Title: FTIP4, FT-interacting protein 4, Arabidopsis thaliana

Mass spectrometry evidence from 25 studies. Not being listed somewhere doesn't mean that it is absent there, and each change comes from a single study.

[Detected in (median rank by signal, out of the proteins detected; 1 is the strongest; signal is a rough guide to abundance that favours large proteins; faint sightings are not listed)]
• seed  rank 870 of 7800 (1 study)
• rosette  rank 1900 of 4600 (2 studies, 1700 to 2100)
• shoot  rank 2100 of 5200 (4 studies, 1700 to 2300)
• seedling  rank 2300 of 5600 (6 studies, 1400 to 4300)
• root  rank 2700 of 6600 (5 studies, 2100 to 2800)
• leaf epidermis  rank 2100 of 3700 (1 study)
• leaf epidermis (Arabidopsis thaliana with Fusarium graminearum)  rank 2200 of 3600 (1 study)
• whole plant  rank 2600 of 4600 (5 studies, 1700 to 6500)

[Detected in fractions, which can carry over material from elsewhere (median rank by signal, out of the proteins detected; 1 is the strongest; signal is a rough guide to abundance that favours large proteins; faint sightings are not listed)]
• leaf, cell wall  rank 83 of 2300 (1 study)
• inflorescence, nuclei-enriched extract  rank 360 of 3200 (1 study)

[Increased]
• 3-day-old Arabidopsis thaliana seedlings | bpg2-2 mutant vs wild type | 3× (n=3)
• 3-day-old Arabidopsis thaliana seedlings | heterozygous uS10c deletion vs wild type | 3.6× (n=3)
• 3-day-old Arabidopsis thaliana seedlings | bpg2 mutant with heterozygous uS10c deletion vs wild type | 3.8× (n=3)

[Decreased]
• whole Arabidopsis thaliana plants | var1-1 mutant vs wild type, under cold stress at 12 °C | 2.4× (n=3)
• Arabidopsis thaliana plants | nitrogen starvation vs control with nitrogen, in atg5 knockout | 1.6× (n=4)
• Arabidopsis thaliana plants | nitrogen starvation vs control with nitrogen, in atg7 knockout | 2.1× (n=4)

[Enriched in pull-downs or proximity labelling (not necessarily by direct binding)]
• streptavidin pull-downs from roots of Arabidopsis thaliana seedlings fed biotin | CASP1-TurboID vs cytosolic TurboID | 8.4× (n=3)
• streptavidin pull-downs from roots of Arabidopsis thaliana seedlings fed biotin | CASP1-TurboID vs plasma membrane TurboID (SYP122) | 13× (n=3)
• streptavidin pull-downs of biotinylated proteins from 4-day-old Arabidopsis thaliana seedlings | PNET1-TurboID pull-down vs wild type | quantified only in PNET1-TurboID (n=2)

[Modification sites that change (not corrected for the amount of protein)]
• K277 ubiquitination (K-ε-GG) (Q9C8H3): 10-day-old Arabidopsis thaliana seedlings | dexamethasone (10 µM, 6 h, VND7 induction) vs mock, in VND7-VP16-GR line | 2.3× higher (n=4)